== Mouse testis proteome after oral treatment with the BET inhibitor NHWD870 (rows 1–336 of 1010) ==

NHWD870 is a small-molecule inhibitor of BET bromodomain proteins. It was tested here against BRDT, the testis-specific BET member that reads acetylated histones and drives chromatin remodelling and gene expression in meiotic and post-meiotic germ cells. Six-week-old male C57 mice were dosed by gavage with 4 mg/kg for three weeks and compared with untreated males. At this dose the testes shrank by about half and sperm motility was nearly abolished, although fertility returned after withdrawal.

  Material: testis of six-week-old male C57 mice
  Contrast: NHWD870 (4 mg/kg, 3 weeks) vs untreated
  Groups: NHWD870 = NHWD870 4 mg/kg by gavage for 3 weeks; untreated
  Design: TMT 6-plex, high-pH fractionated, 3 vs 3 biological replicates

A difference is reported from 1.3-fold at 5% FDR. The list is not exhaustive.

Of 4676 proteins compared, 466 were higher and 544 lower in “NHWD870” than in “untreated”.

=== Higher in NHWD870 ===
  H1-0 (Histone H1.0); 3.6x
  H1-3/H1-4 (Histone H1.3); 3.2x
  Serpina10 (Protein Z-dependent protease inhibitor); 2.6x
  Fabp3 (Fatty acid-binding protein, heart); 2.6x
  Mtx2 (Metaxin-2); 2.5x
  H1-1 (Histone H1.1); 2.3x
  H1-2 (Histone H1.2); 2.1x
  Vim (Vimentin); 2.1x
  H1-5 (Histone H1.5); 2.1x
  Cldn11 (Claudin-11); 2.1x
  Cpe (Carboxypeptidase E); 2.1x
  Gas7 (Growth arrest-specific protein 7); 2x
  Myh9 (Myosin-9); 2x
  Marcksl1 (MARCKS-related protein); 2x
  Gca (Grancalcin); 2x
  Ca3 (Carbonic anhydrase 3); 1.9x
  Folr2 (Folate receptor beta); 1.9x
  Itpk1 (Inositol-tetrakisphosphate 1-kinase); 1.9x
  Camk2d (Calcium/calmodulin-dependent protein kinase type II subunit delta); 1.9x
  Timp2 (Metalloproteinase inhibitor 2); 1.9x
  Hrg (Histidine-rich glycoprotein); 1.8x
  C3 (Complement C3); 1.8x
  S100a6 (Protein S100-A6); 1.8x
  Pawr (PRKC apoptosis WT1 regulator protein); 1.8x
  Adh1 (Alcohol dehydrogenase 1); 1.8x
  Rnase4 (Ribonuclease 4); 1.8x
  Ambp (Protein AMBP); 1.8x
  Lactb (Serine beta-lactamase-like protein LACTB, mitochondrial); 1.8x
  Galnt2 (Polypeptide N-acetylgalactosaminyltransferase 2); 1.8x
  Irf2bp1 (Interferon regulatory factor 2-binding protein 1); 1.8x
  Kng1 (Kininogen-1); 1.8x
  Itga5 (Integrin alpha-5); 1.8x
  Sri (Sorcin); 1.8x
  Msi2 (RNA-binding protein Musashi homolog 2); 1.8x
  Agrn (Agrin); 1.7x
  Abracl (Costars family protein ABRACL); 1.7x
  Aldh3a2 (Aldehyde dehydrogenase family 3 member A2); 1.7x
  Itih3 (Inter-alpha-trypsin inhibitor heavy chain H3); 1.7x
  Slc25a30 (Kidney mitochondrial carrier protein 1); 1.7x
  Sema7a (Semaphorin-7A); 1.7x
  Ldhd (Probable D-lactate dehydrogenase, mitochondrial); 1.7x
  Pfkl (ATP-dependent 6-phosphofructokinase, liver type); 1.7x
  App (Amyloid-beta precursor protein); 1.7x
  Rbm3 (RNA-binding protein 3); 1.7x
  Gpx3 (Glutathione peroxidase 3); 1.7x
  Lcp1 (Plastin-2); 1.7x
  Asah1 (Acid ceramidase); 1.7x
  Sh3bgrl3 (SH3 domain-binding glutamic acid-rich-like protein 3); 1.7x
  S100a10 (Protein S100-A10); 1.7x
  Serpina3n (Serine protease inhibitor A3N); 1.7x
  Taldo1 (Transaldolase); 1.7x
  Ctsz (Cathepsin Z); 1.7x
  Tgm2 (Protein-glutamine gamma-glutamyltransferase 2); 1.7x
  Hsd17b11 (Estradiol 17-beta-dehydrogenase 11); 1.7x
  Rcn1 (Reticulocalbin-1); 1.6x
  Cycs (Cytochrome c, somatic); 1.6x
  Ehd2 (EH domain-containing protein 2); 1.6x
  Emb (Embigin); 1.6x
  Gba1 (Lysosomal acid glucosylceramidase); 1.6x
  Serping1 (Plasma protease C1 inhibitor); 1.6x
  Arhgap1 (Rho GTPase-activating protein 1); 1.6x
  Pgrmc1 (Membrane-associated progesterone receptor component 1); 1.6x
  Slc25a1 (Tricarboxylate transport protein, mitochondrial); 1.6x
  Ezr (Ezrin); 1.6x
  Mgat2 (Alpha-1,6-mannosyl-glycoprotein 2-beta-N-acetylglucosaminyltransferase); 1.6x
  Nrp1 (Neuropilin-1); 1.6x
  Vat1 (Synaptic vesicle membrane protein VAT-1 homolog); 1.6x
  Anxa6 (Annexin A6); 1.6x
  Crip1 (Cysteine-rich protein 1); 1.6x
  Ctsl (Procathepsin L); 1.6x
  Tapbp (Tapasin); 1.6x
  Mtch1 (Mitochondrial carrier homolog 1); 1.6x
  Ptk2b (Protein-tyrosine kinase 2-beta); 1.6x
  Hsd17b12 (Very-long-chain 3-oxoacyl-CoA reductase); 1.6x
  Nipsnap3b (Protein NipSnap homolog 3B); 1.6x
  Slc25a36 (Solute carrier family 25 member 36); 1.6x
  Mvp (Major vault protein); 1.6x
  Hebp2 (Heme-binding protein 2); 1.6x
  Lrpap1 (Alpha-2-macroglobulin receptor-associated protein); 1.6x
  Aldh1a1 (Aldehyde dehydrogenase 1A1); 1.6x
  Fasn (Fatty acid synthase); 1.6x
  Tpm1 (Tropomyosin alpha-1 chain); 1.6x
  Anxa2 (Annexin A2); 1.6x
  Diaph2 (Protein diaphanous homolog 2); 1.6x
  Mri1 (Methylthioribose-1-phosphate isomerase); 1.6x
  Top1 (DNA topoisomerase 1); 1.6x
  Unc13b (Protein unc-13 homolog B); 1.6x
  Vdac1 (Non-selective voltage-gated ion channel VDAC1); 1.6x
  Clu (Clusterin); 1.6x
  Tpm3 (Tropomyosin alpha-3 chain); 1.6x
  Ddx3x (ATP-dependent RNA helicase DDX3X); 1.6x
  Strn (Striatin); 1.6x
  Pea15 (Astrocytic phosphoprotein PEA-15); 1.6x
  Micu1 (Calcium uptake protein 1, mitochondrial); 1.5x
  Stim1 (Stromal interaction molecule 1); 1.5x
  Nt5dc3 (5'-nucleotidase domain-containing protein 3); 1.5x
  Ptgis (Prostacyclin synthase); 1.5x
  C4b (Complement C4-B); 1.5x
  Rhpn2 (Rhophilin-2); 1.5x
  Gipc3 (PDZ domain-containing protein GIPC3); 1.5x
  Dnajc1 (DnaJ homolog subfamily C member 1); 1.5x
  Tst (Thiosulfate sulfurtransferase); 1.5x
  Iigp1 (Interferon-inducible GTPase 1); 1.5x
  Mindy1 (Ubiquitin carboxyl-terminal hydrolase MINDY-1); 1.5x
  Insl3 (Insulin-like 3); 1.5x
  Bcap31 (B-cell receptor-associated protein 31); 1.5x
  Wipf3 (WAS/WASL-interacting protein family member 3); 1.5x
  Mbnl1/Mbnl2 (Muscleblind-like protein 1); 1.5x
  F13a1 (Coagulation factor XIII A chain); 1.5x
  Crtap (Cartilage-associated protein); 1.5x
  Ywhah (14-3-3 protein eta); 1.5x
  Rab31 (Ras-related protein Rab-31); 1.5x
  Mif (Macrophage migration inhibitory factor); 1.5x
  Cbr2 (Carbonyl reductase [NADPH] 2); 1.5x
  Abhd12 (Lysophosphatidylserine lipase ABHD12); 1.5x
  Mfsd10 (Major facilitator superfamily domain-containing protein 10); 1.5x
  Eps8 (Epidermal growth factor receptor kinase substrate 8); 1.5x
  Hexb (Beta-hexosaminidase subunit beta); 1.5x
  Cgn (Cingulin); 1.5x
  Gsta4 (Glutathione S-transferase A4); 1.5x
  Ralb (Ras-related protein Ral-B); 1.5x
  Adcy9 (Adenylate cyclase type 9); 1.5x
  Pura (Transcriptional activator protein Pur-alpha); 1.5x
  Hsd3b1 (3 beta-hydroxysteroid dehydrogenase/Delta 5-->4-isomerase type 1); 1.5x
  Arl6ip5 (PRA1 family protein 3); 1.5x
  Micu2 (Calcium uptake protein 2, mitochondrial); 1.5x
  Ufm1 (Ubiquitin-fold modifier 1); 1.5x
  Hmgb3 (High mobility group protein B3); 1.5x
  Lgmn (Legumain); 1.5x
  Ralgapa2 (Ral GTPase-activating protein subunit alpha-2); 1.5x
  Prkacb (cAMP-dependent protein kinase catalytic subunit beta); 1.5x
  Cyb5r1 (NADH-cytochrome b5 reductase 1); 1.5x
  Anxa7 (Annexin A7); 1.5x
  Aldh1a7 (Aldehyde dehydrogenase, cytosolic 1); 1.5x
  Gramd2b (GRAM domain-containing protein 2B); 1.5x
  Ilk (Scaffold protein ILK); 1.5x
  Phyh (Phytanoyl-CoA dioxygenase, peroxisomal); 1.5x
  Nck2 (Cytoplasmic protein NCK2); 1.5x
  Mvk (Mevalonate kinase); 1.5x
  Fancd2 (Fanconi anemia group D2 protein homolog); 1.5x
  Tf (Serotransferrin); 1.5x
  Nedd4l (E3 ubiquitin-protein ligase NEDD4-like); 1.5x
  Ptbp3 (Polypyrimidine tract-binding protein 3); 1.5x
  Cd163 (Scavenger receptor cysteine-rich type 1 protein M130); 1.5x
  Oat (Ornithine aminotransferase, mitochondrial); 1.5x
  Rap1b (Ras-related protein Rap-1b); 1.5x
  Rbmxl1/Rbmx (RNA binding motif protein, X-linked-like-1); 1.5x
  Ctsd (Cathepsin D); 1.5x
  Ppp3ca (Protein phosphatase 3 catalytic subunit alpha); 1.5x
  Soat1 (Sterol O-acyltransferase 1); 1.5x
  Col18a1 (Collagen alpha-1(XVIII) chain); 1.5x
  Mt3 (Metallothionein-3); 1.5x
  Tgfbr3 (Transforming growth factor beta receptor type 3); 1.5x
  Naaa (N-acylethanolamine-hydrolyzing acid amidase); 1.5x
  Clic1 (Chloride intracellular channel protein 1); 1.5x
  Grb2 (Growth factor receptor-bound protein 2); 1.5x
  Ctsa (Lysosomal protective protein); 1.5x
  Cfl1 (Cofilin-1); 1.5x
  Kat7 (Histone acetyltransferase KAT7); 1.5x
  Gsta1/Gsta2 (Glutathione S-transferase A1); 1.5x
  Gna11 (Guanine nucleotide-binding protein subunit alpha-11); 1.5x
  Tigar (Fructose-2,6-bisphosphatase TIGAR); 1.5x
  Myo1c (Unconventional myosin-Ic); 1.5x
  Itpr3 (Inositol 1,4,5-trisphosphate-gated calcium channel ITPR3); 1.5x
  Ctsb (Cathepsin B); 1.5x
  Pdlim7 (PDZ and LIM domain protein 7); 1.5x
  Vps26b (Vacuolar protein sorting-associated protein 26B); 1.5x
  Septin9 (Septin-9); 1.5x

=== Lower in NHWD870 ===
  Knstrn (Small kinetochore-associated protein); 2.5x
  Spaca7 (Sperm acrosome-associated protein 7); 2.4x
  Hmgb4 (High mobility group protein B4); 2.4x
  Iqcf3 (IQ domain-containing protein F3); 2.3x
  Stat4 (Signal transducer and activator of transcription 4); 2.3x
  Adam5 (Disintegrin and metalloproteinase domain-containing protein 5); 2.3x
  Spaca1 (Sperm acrosome membrane-associated protein 1); 2.2x
  Txndc2 (Thioredoxin domain-containing protein 2); 2.2x
  Cpa5 (Carboxypeptidase A5); 2.2x
  Spag6 (Sperm-associated antigen 6); 2.2x
  Cabs1 (Calcium-binding and spermatid-specific protein 1); 2.2x
  SPMIP6 (Sperm microtubule inner protein 6); 2.2x
  Akap4 (A-kinase anchor protein 4); 2.1x
  Prss21 (Testisin); 2.1x
  Adam3 (A disintegrin and metallopeptidase domain 3); 2.1x
  H2al1a (Histone H2A-like 1); 2.1x
  Acsl6 (Long-chain-fatty-acid--CoA ligase 6); 2.1x
  Zpbp (Zona pellucida-binding protein 1); 2.1x
  Samd4a (Protein Smaug homolog 1); 2.1x
  Tmem191 (Transmembrane protein 191); 2.1x
  Akap3 (A-kinase anchor protein 3); 2.1x
  Dbil5 (Diazepam-binding inhibitor-like 5); 2.1x
  Spatc1l (Speriolin-like protein); 2x
  Lrrc34 (Leucine-rich repeat-containing protein 34); 2x
  G6pd2 (Glucose-6-phosphate 1-dehydrogenase 2); 2x
  Tppp2 (Tubulin polymerization-promoting protein family member 2); 2x
  Hspb9 (Heat shock protein beta-9); 2x
  Sun3 (SUN domain-containing protein 3); 2x
  Q9CPS8 (Small membrane A-kinase anchor protein); 2x
  Banf2 (Barrier-to-autointegration factor-like protein); 2x
  Tcp11 (T-complex protein 11); 2x
  Cst8 (Cystatin-8); 2x
  Adam1b (Disintegrin and metalloproteinase domain-containing protein 1b); 2x
  H1-9 (Histone H1.9); 2x
  Fscb (Fibrous sheath CABYR-binding protein); 2x
  Spa17 (Sperm surface protein Sp17); 2x
  Iqca1l (IQ and AAA domain-containing protein 1-like); 1.9x
  Spata20 (Spermatogenesis-associated protein 20); 1.9x
  Spaca3 (Sperm acrosome membrane-associated protein 3); 1.9x
  Odf2 (Outer dense fiber protein 2); 1.9x
  Pgam2 (Phosphoglycerate mutase 2); 1.9x
  Lrrc46 (Leucine-rich repeat-containing protein 46); 1.9x
  Ybx2 (Y-box-binding protein 2); 1.9x
  Tssk4 (Testis-specific serine/threonine-protein kinase 4); 1.9x
  Ccdc89 (Coiled-coil domain-containing protein 89); 1.9x
  Npm3 (Nucleoplasmin-3); 1.9x
  Cfap91 (Cilia- and flagella-associated protein 91); 1.9x
  Tmem190 (Transmembrane protein 190); 1.9x
  Limd2 (LIM domain-containing protein 2); 1.9x
  Hspa1l (Heat shock 70 kDa protein 1-like); 1.9x
  Spink2 (Serine protease inhibitor Kazal-type 2); 1.9x
  Lyzl4 (Lysozyme-like protein 4); 1.9x
  Prm3 (Protamine-3); 1.9x
  Allc (Probable inactive allantoicase); 1.9x
  Ptpn20 (Tyrosine-protein phosphatase non-receptor type 20); 1.9x
  Tekt2 (Tektin-2); 1.9x
  Zp3r (Zona pellucida sperm-binding protein 3 receptor); 1.9x
  Ccdc181 (Coiled-coil domain-containing protein 181); 1.9x
  Oxct2a/Oxct2b (Succinyl-CoA:3-ketoacid coenzyme A transferase 2A, mitochondrial); 1.8x
  Ubqln3 (Ubiquilin-3); 1.8x
  Izumo1 (Izumo sperm-egg fusion protein 1); 1.8x
  Chn1 (N-chimaerin); 1.8x
  Sun1 (SUN domain-containing protein 1); 1.8x
  Nt5c1b (Cytosolic 5'-nucleotidase 1B); 1.8x
  Crybg3 (Beta/gamma crystallin domain-containing protein 3); 1.8x
  Ddt (D-dopachrome decarboxylase); 1.8x
  Cyb5r2 (NADH-cytochrome b5 reductase 2); 1.8x
  Tmem97 (Sigma intracellular receptor 2); 1.8x
  Rimbp3 (RIMS-binding protein 3); 1.8x
  Sh3d21 (SH3 domain-containing protein 21); 1.8x
  Actrt2 (Actin-related protein T2); 1.8x
  Drc1 (Dynein regulatory complex protein 1); 1.8x
  Angel1 (Protein angel homolog 1); 1.8x
  Spata33 (Spermatogenesis-associated protein 33); 1.8x
  Garin3 (Golgi-associated RAB2B interactor protein 3); 1.8x
  Clgn (Calmegin); 1.8x
  Otub2 (Ubiquitin thioesterase OTUB2); 1.8x
  Dgat2 (Diacylglycerol O-acyltransferase 2); 1.8x
  Ttc21a (Tetratricopeptide repeat protein 21A); 1.8x
  Dpy19l2 (Probable C-mannosyltransferase DPY19L2); 1.7x
  Slc2a3 (Solute carrier family 2, facilitated glucose transporter member 3); 1.7x
  Dkkl1 (Dickkopf-like protein 1); 1.7x
  Dnaja4 (DnaJ homolog subfamily A member 4); 1.7x
  Tdrd6 (Tudor domain-containing protein 6); 1.7x
  Plb1 (Phospholipase B1, membrane-associated); 1.7x
  Efcab5 (EF-hand calcium-binding domain-containing protein 5); 1.7x
  Acrbp (Acrosin-binding protein); 1.7x
  Nectin3 (Nectin-3); 1.7x
  Tmco2 (Transmembrane and coiled-coil domain-containing protein 2); 1.7x
  Clns1a (Methylosome subunit pICln); 1.7x
  Mex3d (RNA-binding protein MEX3D); 1.7x
  Lrrc23 (Leucine-rich repeat-containing protein 23); 1.7x
  Irgc (Interferon-inducible GTPase 5); 1.7x
  Lpin1 (Phosphatidate phosphatase LPIN1); 1.7x
  Fabp9 (Fatty acid-binding protein 9); 1.7x
  Odf1 (Outer dense fiber protein 1); 1.7x
  Adgb (Androglobin); 1.7x
  Dmrtb1 (Doublesex- and mab-3-related transcription factor B1); 1.7x
  Gsto2 (Glutathione S-transferase omega-2); 1.7x
  Pfkp (ATP-dependent 6-phosphofructokinase, platelet type); 1.7x
  Rnf133 (E3 ubiquitin-protein ligase RNF133); 1.7x
  Ankrd49 (Ankyrin repeat domain-containing protein 49); 1.7x
  Adam2 (Disintegrin and metalloproteinase domain-containing protein 2); 1.7x
  Atp1a4 (Sodium/potassium-transporting ATPase subunit alpha-4); 1.7x
  Acyp1 (Acylphosphatase-1); 1.7x
  Mtf1 (Metal regulatory transcription factor 1); 1.7x
  Ppm1j (Protein phosphatase 1J); 1.7x
  Nktr (NK-tumor recognition protein); 1.7x
  Cetn4 (Centrin-4); 1.7x
  Arsa (Arylsulfatase A); 1.7x
  Bbs7 (BBSome complex member BBS7); 1.7x
  H1-7 (Testis-specific H1 histone); 1.7x
  Mical2 ([F-actin]-monooxygenase MICAL2); 1.7x
  Smcp (Sperm mitochondrial-associated cysteine-rich protein); 1.7x
  Fam170b (Protein FAM170B); 1.7x
  Ccdc186 (Coiled-coil domain-containing protein 186); 1.7x
  Ccdc65 (Dynein regulatory complex subunit 2); 1.7x
  Rangrf (Ran guanine nucleotide release factor); 1.7x
  Dnali1 (Axonemal dynein light intermediate polypeptide 1); 1.7x
  Actl7a (Actin-like protein 7A); 1.7x
  Ropn1 (Ropporin-1); 1.7x
  Fam20b (Glycosaminoglycan xylosylkinase); 1.7x
  Cage1 (Cancer-associated gene 1 protein homolog); 1.7x
  Cdc34 (Ubiquitin-conjugating enzyme E2 R1); 1.7x
  Asb9 (Ankyrin repeat and SOCS box protein 9); 1.7x
  Pebp4 (Phosphatidylethanolamine-binding protein 4); 1.7x
  Ldhc (L-lactate dehydrogenase C chain); 1.6x
  Cep41 (Centrosomal protein of 41 kDa); 1.6x
  Akap1 (A-kinase anchor protein 1, mitochondrial); 1.6x
  Pdilt (Protein disulfide-isomerase-like protein of the testis); 1.6x
  Cby2 (Protein chibby homolog 2); 1.6x
  Spata21 (Spermatogenesis-associated protein 21); 1.6x
  Nasp (Nuclear autoantigenic sperm protein); 1.6x
  Ccdc124 (Coiled-coil domain-containing protein 124); 1.6x
  Tekt4 (Tektin-4); 1.6x
  Rabepk (Rab9 effector protein with kelch motifs); 1.6x
  Dnaaf1 (Dynein axonemal assembly factor 1); 1.6x
  Q8BPC6 (Probable isocitrate dehydrogenase [NAD] gamma 2, mitochondrial); 1.6x
  Nphp1 (Nephrocystin-1); 1.6x
  Cimip4 (Ciliary microtubule inner protein 4); 1.6x
  Lypd4 (Ly6/PLAUR domain-containing protein 4); 1.6x
  Ift70a2/Ift70b (Intraflagellar transport protein 70A2); 1.6x
  Dynlt2b (Dynein light chain Tctex-type protein 2B); 1.6x
  Lyar (Cell growth-regulating nucleolar protein); 1.6x
  Dnaaf2 (Protein kintoun); 1.6x
  Catspere (Cation channel sperm-associated auxiliary subunit epsilon); 1.6x
  Rabl2 (Rab-like protein 2A); 1.6x
  Gpx4 (Phospholipid hydroperoxide glutathione peroxidase GPX4); 1.6x
  Adam24 (Disintegrin and metalloproteinase domain-containing protein 24); 1.6x
  Zpbp2 (Zona pellucida-binding protein 2); 1.6x
  Asrgl1 (Isoaspartyl peptidase/L-asparaginase); 1.6x
  Art3 (Ecto-ADP-ribosyltransferase 3); 1.6x
  Kif2b (Kinesin-like protein KIF2B); 1.6x
  Ddhd1 (Phospholipase DDHD1); 1.6x
  Kif17 (Kinesin-like protein KIF17); 1.6x
  Nudt18 (8-oxo-dGDP phosphatase NUDT18); 1.6x
  Lancl1 (Glutathione S-transferase LANCL1); 1.6x
  Spag8 (Sperm-associated antigen 8); 1.6x
  Cetn1 (Centrin-1); 1.6x
  Cfap36 (Cilia- and flagella-associated protein 36); 1.6x
  Acr (Acrosin); 1.6x
  Fam24a (Protein FAM24A); 1.6x
  Ak8 (Adenylate kinase 8); 1.6x
  Zan (Zonadhesin); 1.6x
  Kifc3 (Kinesin-like protein KIFC3); 1.6x
  Pick1 (PRKCA-binding protein); 1.6x
  Myl4 (Myosin light chain 4); 1.6x
  Cpt1b (Carnitine O-palmitoyltransferase 1, muscle isoform); 1.6x

Most proteins lower after treatment belong to spermatids and sperm: acrosomal proteins (Spaca1, Spaca7, Zpbp, Adam3) and flagellar or axonemal components (Akap4, Akap3, Spag6, Tekt1), consistent with a loss of late germ cells. Many higher proteins come from somatic cells (Sertoli claudin-11, vimentin) or from plasma (protein Z-dependent protease inhibitor). These increases likely reflect a larger share of somatic, interstitial and blood content in the shrunken testis rather than direct targets of the drug. NHWD870 may also inhibit other BET proteins such as BRD4, so not every change need act through BRDT.